Title: Zymomonas mobilis rpsF Small ribosomal subunit protein bS6

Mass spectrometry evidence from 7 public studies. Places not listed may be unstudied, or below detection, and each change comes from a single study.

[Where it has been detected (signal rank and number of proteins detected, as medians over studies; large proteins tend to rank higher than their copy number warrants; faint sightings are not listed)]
* cultured cells [no. 93 of 1500 (7 studies, 76 to 170)]

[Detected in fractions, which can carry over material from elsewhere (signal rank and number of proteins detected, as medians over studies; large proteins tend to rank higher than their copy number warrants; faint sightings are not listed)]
* cultured cells, culture medium [no. 89 of 1200 (1 study)]

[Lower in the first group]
* cellobiose-adapted growth vs glucose growth — cell pellets of Zymomonas mobilis ZM4 expressing Caulobacter crescentus glycosyl hydrolase GH3 — 2.1x (n=3)
* cellobiose-adapted growth vs glucose growth — extracellular fraction (culture supernatant) of Zymomonas mobilis ZM4 expressing Caulobacter crescentus glycosyl hydrolase GH3 — 2.4x (n=3)
* aerobic vs anaerobic growth, rich medium, stationary phase — Zymomonas mobilis ZM4 cells grown in rich medium with glucose — 1.5x (n=3)
* minimal vs rich medium, anaerobic, stationary phase — Zymomonas mobilis ZM4 cells grown in minimal medium with glucose vs Zymomonas mobilis ZM4 cells grown in rich medium with glucose — 1.6x (n=3)